== Ixodes ricinus cyst1 – Putative cystatin ==

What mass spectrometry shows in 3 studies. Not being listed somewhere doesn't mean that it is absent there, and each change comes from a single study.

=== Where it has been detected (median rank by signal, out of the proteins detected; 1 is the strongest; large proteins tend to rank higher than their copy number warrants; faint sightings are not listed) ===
- midgut; rank 86 of 310 (2 studies, 7 to 160)

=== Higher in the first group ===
- 11 days after detachment vs unfed [midgut of adult female Ixodes ricinus ticks]: quantified only in 11 days after detach (n=3)

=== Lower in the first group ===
- blood feeding vs serum feeding [midgut of Ixodes ricinus nymphs]: 4.8× (n=3)